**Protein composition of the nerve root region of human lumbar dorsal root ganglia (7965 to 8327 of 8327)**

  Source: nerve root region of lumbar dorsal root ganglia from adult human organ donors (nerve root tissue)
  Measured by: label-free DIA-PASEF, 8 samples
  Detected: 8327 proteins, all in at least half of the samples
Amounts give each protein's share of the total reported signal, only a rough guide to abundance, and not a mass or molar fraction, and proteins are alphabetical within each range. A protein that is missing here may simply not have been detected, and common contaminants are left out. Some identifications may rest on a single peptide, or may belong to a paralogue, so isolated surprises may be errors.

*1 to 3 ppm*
  ABCC10 – ATP-binding cassette sub-family C member 10
  ACCS – 1-aminocyclopropane-1-carboxylate synthase-like protein 1
  ACP5 – Tartrate-resistant acid phosphatase type 5
  ACY3 – N-acyl-aromatic-L-amino acid amidohydrolase (carboxylate-forming)
  ADAMTS4 – A disintegrin and metalloproteinase with thrombospondin motifs 4
  AIG1 – Androgen-induced gene 1 protein
  ALG14 – UDP-N-acetylglucosamine transferase subunit ALG14
  ALKAL2 – ALK and LTK ligand 2
  ANGEL1 – Protein angel homolog 1
  ANKRD13B – Ankyrin repeat domain-containing protein 13B
  ANKRD16 – Ankyrin repeat domain-containing protein 16
  AP4E1 – AP-4 complex subunit epsilon-1
  APBA2 – Amyloid-beta A4 precursor protein-binding family A member 2
  APTX – Aprataxin
  AS3MT – Arsenite methyltransferase
  ASB3 – Ankyrin repeat and SOCS box protein 3
  ASXL2 – Putative Polycomb group protein ASXL2
  ATF2 – Cyclic AMP-dependent transcription factor ATF-2
  ATG12 – Ubiquitin-like protein ATG12
  ATP8B2 – Phospholipid-transporting ATPase ID
  ATXN1 – Ataxin-1
  B3GNT9 – UDP-GlcNAc:betaGal beta-1,3-N-acetylglucosaminyltransferase 9
  B4GALT5 – Beta-1,4-galactosyltransferase 5
  BAZ1A – Bromodomain adjacent to zinc finger domain protein 1A
  BAZ2A – Bromodomain adjacent to zinc finger domain protein 2A
  BCO2 – Carotenoid-cleaving dioxygenase, mitochondrial
  BICRA – BRD4-interacting chromatin-remodeling complex-associated protein
  BTBD10 – BTB/POZ domain-containing protein 10
  C3orf33 – Protein C3orf33
  C9orf78 – Splicing factor C9orf78
  CAAP1 – Caspase activity and apoptosis inhibitor 1
  CABP1 – Calcium-binding protein 1
  CACTIN – Splicing factor Cactin
  CALCRL – Calcitonin gene-related peptide type 1 receptor
  CAMK4 – Calcium/calmodulin-dependent protein kinase type IV
  CARMIL3 – Capping protein, Arp2/3 and myosin-I linker protein 3
  CASC3 – Protein CASC3
  CASP10 – Caspase-10
  CASP9 – Caspase-9
  CBY1 – Protein chibby homolog 1
  CCDC71L – Coiled-coil domain-containing protein 71L
  CCDC8 – Coiled-coil domain-containing protein 8
  CCDC82 – Coiled-coil domain-containing protein 82
  CCN3 – CCN family member 3
  CCND3 – G1/S-specific cyclin-D3
  CD300A – CMRF35-like molecule 8
  CD68 – Macrosialin
  CDK18 – Cyclin-dependent kinase 18
  CDKN2A
  CDO1 – Cysteine dioxygenase type 1
  CEACAM1 – Cell adhesion molecule CEACAM1
  CEACAM8 – Cell adhesion molecule CEACAM8
  CES2 – Cocaine esterase
  CHGB – Secretogranin-1
  CHST15 – Carbohydrate sulfotransferase 15
  CLCN5 – H(+)/Cl(-) exchange transporter 5
  CLIP4 – CAP-Gly domain-containing linker protein 4
  COCH – Cochlin
  COX18 – Cytochrome c oxidase assembly protein COX18, mitochondrial
  CRY2 – Cryptochrome-2
  CSPG5 – Chondroitin sulfate proteoglycan 5
  CUSTOS – Protein CUSTOS
  CYB5R4 – Cytochrome b5 reductase 4
  DDX60L – Probable ATP-dependent RNA helicase DDX60-like
  DGKI – Diacylglycerol kinase iota
  DHX32 – Putative pre-mRNA-splicing factor ATP-dependent RNA helicase DHX32
  DHX40 – Probable ATP-dependent RNA helicase DHX40
  DIPK2A – Divergent protein kinase domain 2A
  DISC1 – Disrupted in schizophrenia 1 protein
  DNAL4 – Dynein axonemal light chain 4
  DPH6 – Diphthine--ammonia ligase
  DZIP3 – E3 ubiquitin-protein ligase DZIP3
  EDEM2 – ER degradation-enhancing alpha-mannosidase-like protein 2
  EIF4E3 – Eukaryotic translation initiation factor 4E type 3
  EYA3 – Protein phosphatase EYA3
  FAM107A – Actin-associated protein FAM107A
  FAM171B – Protein FAM171B
  FAM219A – Protein FAM219A
  FAM234B – Protein FAM234B
  FBXL17 – F-box/LRR-repeat protein 17
  FBXL3 – F-box/LRR-repeat protein 3
  FBXO21 – F-box only protein 21
  FGD3 – FYVE, RhoGEF and PH domain-containing protein 3
  FLVCR2 – Choline/ethanolamine transporter FLVCR2
  FLYWCH2 – FLYWCH family member 2
  FOXC2 – Forkhead box protein C2
  FOXO3 – Forkhead box protein O3
  FUT11 – GDP-fucose protein O-fucosyltransferase 4
  GALNT10 – Polypeptide N-acetylgalactosaminyltransferase 10
  GARNL3 – GTPase-activating Rap/Ran-GAP domain-like protein 3
  GCH1 – GTP cyclohydrolase 1
  GLCCI1 – Glucocorticoid-induced transcript 1 protein
  GLRX2 – Glutaredoxin-2, mitochondrial
  GMCL1 – Germ cell-less protein-like 1
  GNB1L – Guanine nucleotide-binding protein subunit beta-like protein 1
  GNPTAB – N-acetylglucosamine-1-phosphotransferase subunits alpha/beta
  GPATCH11 – G patch domain-containing protein 11
  GPR108 – Protein GPR108
  GPRIN3 – G protein-regulated inducer of neurite outgrowth 3
  GRAMD1A – Protein Aster-A
  GRIK2 – Glutamate receptor ionotropic, kainate 2
  GTPBP3 – 5-taurinomethyluridine-[tRNA] synthase subunit GTPB3, mitochondrial
  H2AC4 – Histone H2A type 1-B/E
  HACD4 – Very-long-chain (3R)-3-hydroxyacyl-CoA dehydratase 4
  HDAC10 – Polyamine deacetylase HDAC10
  HDAC5 – Histone deacetylase 5
  HEATR6 – HEAT repeat-containing protein 6
  HMGXB4 – HMG domain-containing protein 4
  HSCB – Iron-sulfur cluster co-chaperone protein HscB
  HUS1 – Checkpoint protein HUS1
  IFT172 – Intraflagellar transport protein 172 homolog
  IGHV1-69D – Immunoglobulin heavy variable 1-69D
  IL1RN – Interleukin-1 receptor antagonist protein
  ITGA11 – Integrin alpha-11
  ITGA2B – Integrin alpha-IIb
  JADE2 – E3 ubiquitin-protein ligase Jade-2
  JAKMIP2 – Janus kinase and microtubule-interacting protein 2
  KANSL3 – KAT8 regulatory NSL complex subunit 3
  KCTD14 – BTB/POZ domain-containing protein KCTD14
  KHNYN – Protein KHNYN
  KIN – DNA/RNA-binding protein KIN17
  KLF5 – Krueppel-like factor 5
  KLHL36 – Kelch-like protein 36
  KLK6 – Kallikrein-6
  KLKP1 – Putative protein KRIP1
  KTI12 – Protein KTI12 homolog
  LILRB4 – Leukocyte immunoglobulin-like receptor subfamily B member 4
  LIN54 – Protein lin-54 homolog
  LIPT1 – Lipoyl amidotransferase LIPT1, mitochondrial
  LOXL2 – Lysyl oxidase homolog 2
  LPIN3 – Phosphatidate phosphatase LPIN3
  LRP10 – Low-density lipoprotein receptor-related protein 10
  LRRC4C – Leucine-rich repeat-containing protein 4C
  LST1 – Leukocyte-specific transcript 1 protein
  MAF – Transcription factor Maf
  MANBAL – Protein MANBAL
  MARS2 – Methionine--tRNA ligase, mitochondrial
  MCC – Colorectal mutant cancer protein
  MCF2L – Guanine nucleotide exchange factor DBS
  MED30 – Mediator of RNA polymerase II transcription subunit 30
  MEF2C – Myocyte-specific enhancer factor 2C
  METTL1 – tRNA (guanine-N(7)-)-methyltransferase
  MGAT5 – Alpha-1,6-mannosylglycoprotein 6-beta-N-acetylglucosaminyltransferase A
  MID2 – Probable E3 ubiquitin-protein ligase MID2
  MKNK1 – MAP kinase-interacting serine/threonine-protein kinase 1
  MMP3 – Stromelysin-1
  MRNIP – MRN complex-interacting protein
  MRTFA – Myocardin-related transcription factor A
  MST1L – Putative macrophage stimulating 1-like protein
  MTA3 – Metastasis-associated protein MTA3
  MVB12A – Multivesicular body subunit 12A
  MYO10 – Unconventional myosin-X
  N4BP2L1 – NEDD4-binding protein 2-like 1
  NAA40 – N-alpha-acetyltransferase 40
  NBEAL1 – Neurobeachin-like protein 1
  NCF1 – Neutrophil cytosol factor 1
  NCOA2 – Nuclear receptor coactivator 2
  NEIL2 – Endonuclease 8-like 2
  NEPRO – Nucleolus and neural progenitor protein
  NKTR – NK-tumor recognition protein
  NOL8 – Nucleolar protein 8
  NPRL2 – GATOR1 complex protein NPRL2
  NRDE2 – Nuclear exosome regulator NRDE2
  NVL – Nuclear valosin-containing protein-like
  NXT2 – NTF2-related export protein 2
  OCC1 – Overexpressed in colon carcinoma 1 protein
  PABIR1 – PPP2R1A-PPP2R2A-interacting phosphatase regulator 1
  PAQR9 – Membrane progestin receptor epsilon
  PBX1 – Pre-B-cell leukemia transcription factor 1
  PCDH18 – Protocadherin-18
  PCDH19 – Protocadherin-19
  PDGFD – Platelet-derived growth factor D
  PDZRN3 – E3 ubiquitin-protein ligase PDZRN3
  PEG10 – Retrotransposon-derived protein PEG10
  PEX10 – Peroxisome biogenesis factor 10
  PGAM2 – Phosphoglycerate mutase 2
  PGAP4 – GPI-N-acetylgalactosamine transferase PGAP4
  PHACTR1 – Phosphatase and actin regulator 1
  PHF11 – PHD finger protein 11
  PIBF1 – Progesterone-induced-blocking factor 1
  PIGX – GPI alpha-1,4-mannosyltransferase I, stabilizing subunit
  PKNOX1 – Homeobox protein PKNOX1
  PLPP7 – Inactive phospholipid phosphatase 7
  PNPLA7 – Patatin-like phospholipase domain-containing protein 7
  POLD3 – DNA polymerase delta subunit 3
  POLL – DNA polymerase lambda
  POLR2L – DNA-directed RNA polymerases I, II, and III subunit RPABC5
  PPP1R14B – Protein phosphatase 1 regulatory subunit 14B
  PRKN – E3 ubiquitin-protein ligase parkin
  PSTPIP2 – Proline-serine-threonine phosphatase-interacting protein 2
  PTAFR – Platelet-activating factor receptor
  PTP4A3 – Protein tyrosine phosphatase type IVA 3
  PTPN14 – Tyrosine-protein phosphatase non-receptor type 14
  PTPRO – Receptor-type tyrosine-protein phosphatase O
  RAD17 – Cell cycle checkpoint protein RAD17
  RAD21L1 – Double-strand-break repair protein rad21-like protein 1
  RAPGEF5 – Rap guanine nucleotide exchange factor 5
  RASGRP2 – RAS guanyl-releasing protein 2
  RASSF4 – Ras association domain-containing protein 4
  RBM45 – RNA-binding protein 45
  RBM4B – RNA-binding protein 4B
  RDH5 – Retinol dehydrogenase 5
  RECQL5 – ATP-dependent DNA helicase Q5
  REM1 – GTP-binding protein REM 1
  REPIN1 – DNA-binding protein REPIN1
  RETREG2 – Reticulophagy regulator 2
  RIC1 – Guanine nucleotide exchange factor subunit RIC1
  RIT2 – GTP-binding protein Rit2
  RNF157 – E3 ubiquitin ligase RNF157
  RNF166 – E3 ubiquitin-protein ligase RNF166
  RPP40 – Ribonuclease P protein subunit p40
  RREB1 – Ras-responsive element-binding protein 1
  RTN2 – Reticulon-2
  RTP4 – Receptor-transporting protein 4
  RUNX2 – Runt-related transcription factor 2
  SAAL1 – Protein SAAL1
  SAV1 – Protein salvador homolog 1
  SDC3 – Syndecan-3
  SDCCAG8 – Serologically defined colon cancer antigen 8
  SDE2 – Splicing regulator SDE2
  SDHAF1 – Succinate dehydrogenase assembly factor 1, mitochondrial
  SELENOO – Protein adenylyltransferase SelO, mitochondrial
  SENP6 – Sentrin-specific protease 6
  SETD9 – SET domain-containing protein 9
  SHANK3 – SH3 and multiple ankyrin repeat domains protein 3
  SHARPIN – Sharpin
  SIGLEC7 – Sialic acid-binding Ig-like lectin 7
  SIGLEC9 – Sialic acid-binding Ig-like lectin 9
  SIRT6 – NAD-dependent protein deacylase sirtuin-6
  SLC22A2 – Solute carrier family 22 member 2
  SLC22A4 – Solute carrier family 22 member 4
  SLC35A1 – CMP-sialic acid transporter
  SLC35C1 – GDP-fucose transporter 1
  SLC45A1 – Proton-associated sugar transporter A
  SMCR8 – Guanine nucleotide exchange protein SMCR8
  SMYD2 – N-lysine methyltransferase SMYD2
  SP1 – Transcription factor Sp1
  SPAG7 – Sperm-associated antigen 7
  SPHKAP – A-kinase anchor protein SPHKAP
  SPOCK1 – Testican-1
  SPOCK3 – Testican-3
  ST6GAL1 – Beta-galactoside alpha-2,6-sialyltransferase 1
  STC1 – Stanniocalcin-1
  STK16 – Serine/threonine-protein kinase 16
  STN1 – CST complex subunit STN1
  TBC1D14 – TBC1 domain family member 14
  TCF12 – Transcription factor 12
  TDP1 – Tyrosyl-DNA phosphodiesterase 1
  TENT5A – Terminal nucleotidyltransferase 5A
  TFPT – TCF3 fusion partner
  TGFB2 – Transforming growth factor beta-2 proprotein
  TLR6 – Toll-like receptor 6
  TLR8 – Toll-like receptor 8
  TMEM132E – Transmembrane protein 132E
  TMEM175 – Endosomal/lysosomal proton channel TMEM175
  TMEM242 – Transmembrane protein 242
  TMEM256 – Transmembrane protein 256
  TMEM267 – Transmembrane protein 267
  TMEM53 – Transmembrane protein 53
  TMEM59 – Transmembrane protein 59
  TNFAIP8L1 – Tumor necrosis factor alpha-induced protein 8-like protein 1
  TNKS – Poly [ADP-ribose] polymerase tankyrase-1
  TNRC6A – Trinucleotide repeat-containing gene 6A protein
  TPGS2 – Tubulin polyglutamylase complex subunit 2
  TRAF3IP1 – TRAF3-interacting protein 1
  TRIM68 – E3 ubiquitin-protein ligase TRIM68
  TRMU – Mitochondrial tRNA-specific 2-thiouridylase 1
  TRPC4 – Short transient receptor potential channel 4
  TSC22D3 – TSC22 domain family protein 3
  TTC3 – E3 ubiquitin-protein ligase TTC3
  TTC39A – Tetratricopeptide repeat protein 39A
  TTF2 – Transcription termination factor 2
  TUT1 – Speckle targeted PIP5K1A-regulated poly(A) polymerase
  UHRF1 – E3 ubiquitin-protein ligase UHRF1
  UMAD1 – UBAP1-MVB12-associated (UMA)-domain containing protein 1
  UNG – Uracil-DNA glycosylase
  URGCP – Up-regulator of cell proliferation
  UTP23 – rRNA-processing protein UTP23 homolog
  VANGL2 – Vang-like protein 2
  VASH1 – Tubulinyl-Tyr carboxypeptidase 1
  VCPKMT – Protein N-lysine methyltransferase METTL21D
  VSTM4 – V-set and transmembrane domain-containing protein 4
  WDR6 – tRNA (34-2'-O)-methyltransferase regulator WDR6
  XKR4 – XK-related protein 4
  ZBED1 – E3 SUMO-protein ligase ZBED1
  ZBTB1 – Zinc finger and BTB domain-containing protein 1
  ZBTB11 – Zinc finger and BTB domain-containing protein 11
  ZCCHC3 – Zinc finger CCHC domain-containing protein 3
  ZCRB1 – Zinc finger CCHC-type and RNA-binding motif-containing protein 1
  ZFP91 – E3 ubiquitin-protein ligase ZFP91
  ZMYM3 – Zinc finger MYM-type protein 3
  ZNF142 – Zinc finger protein 142
  ZNF318 – Zinc finger protein 318
  ZNF385A – Zinc finger protein 385A
  ZNF740 – Zinc finger protein 740
  ZNF768 – Zinc finger protein 768

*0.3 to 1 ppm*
  AFMID – Kynurenine formamidase
  APC2 – Adenomatous polyposis coli protein 2
  AREL1 – Apoptosis-resistant E3 ubiquitin protein ligase 1
  ARID4A – AT-rich interactive domain-containing protein 4A
  ARL14EP – ARL14 effector protein
  B4GALT7 – Beta-1,4-galactosyltransferase 7
  C19orf25 – UPF0449 protein C19orf25
  CARD6 – Caspase recruitment domain-containing protein 6
  CCDC149 – Coiled-coil domain-containing protein 149
  CHAC2 – Glutathione-specific gamma-glutamylcyclotransferase 2
  CINP – Cyclin-dependent kinase 2-interacting protein
  CNST – Consortin
  CUL9 – Cullin-9
  CYP4V2 – Cytochrome P450 4V2
  DOLK – Dolichol kinase
  ESS2 – Splicing factor ESS-2 homolog
  FAM110B – Protein FAM110B
  FAM210B – Protein FAM210B, mitochondrial
  FOXJ3 – Forkhead box protein J3
  FRS2 – Fibroblast growth factor receptor substrate 2
  GPSM2 – G-protein-signaling modulator 2
  GRID1 – Glutamate receptor ionotropic, delta-1
  HLA-DMA – HLA class II histocompatibility antigen, DM alpha chain
  JMJD1C – Probable JmjC domain-containing histone demethylation protein 2C
  JMJD4 – 2-oxoglutarate and iron-dependent oxygenase JMJD4
  LIN9 – Protein lin-9 homolog
  LRRC28 – Leucine-rich repeat-containing protein 28
  MDGA1 – MAM domain-containing glycosylphosphatidylinositol anchor protein 1
  MFSD14B – Hippocampus abundant transcript-like protein 1
  MFSD9 – Major facilitator superfamily domain-containing protein 9
  MGAT4A – Alpha-1,3-mannosyl-glycoprotein 4-beta-N-acetylglucosaminyltransferase A
  MKRN1 – E3 ubiquitin-protein ligase makorin-1
  MLKL – Mixed lineage kinase domain-like protein
  MR1 – Major histocompatibility complex class I-related protein 1
  NEK8 – Serine/threonine-protein kinase Nek8
  NSMCE2 – E3 SUMO-protein ligase NSE2
  NUDT8 – Mitochondrial coenzyme A diphosphatase NUDT8
  PANX1 – Pannexin-1
  PBX2 – Pre-B-cell leukemia transcription factor 2
  PCDH10 – Protocadherin-10
  PFDN5 – Prefoldin subunit 5
  PHF8 – Histone lysine demethylase PHF8
  PIK3C2B – Phosphatidylinositol 4-phosphate 3-kinase C2 domain-containing subunit beta
  PMP22 – Peripheral myelin protein 22
  POGK – Pogo transposable element with KRAB domain
  PREX2 – Phosphatidylinositol 3,4,5-trisphosphate-dependent Rac exchanger 2 protein
  PRR12 – Proline-rich protein 12
  RFXANK – DNA-binding protein RFXANK
  RFXAP – Regulatory factor X-associated protein
  RNF169 – E3 ubiquitin-protein ligase RNF169
  SCG3 – Secretogranin-3
  SEC14L4 – SEC14-like protein 4
  SEL1L3 – Protein sel-1 homolog 3
  SEMA4D – Semaphorin-4D
  SENP2 – Sentrin-specific protease 2
  SGF29 – SAGA-associated factor 29
  SRFBP1 – Serum response factor-binding protein 1
  STK17B – Serine/threonine-protein kinase 17B
  SUPT20H – Transcription factor SPT20 homolog
  TNFAIP8L3 – Tumor necrosis factor alpha-induced protein 8-like protein 3
  TTC17 – Tetratricopeptide repeat protein 17
  UIMC1 – BRCA1-A complex subunit RAP80
  ZBTB7A – Zinc finger and BTB domain-containing protein 7A
  ZFHX3 – Zinc finger homeobox protein 3

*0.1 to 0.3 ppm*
  C8orf37
  LRRC45 – Leucine-rich repeat-containing protein 45
  SERGEF – Secretion-regulating guanine nucleotide exchange factor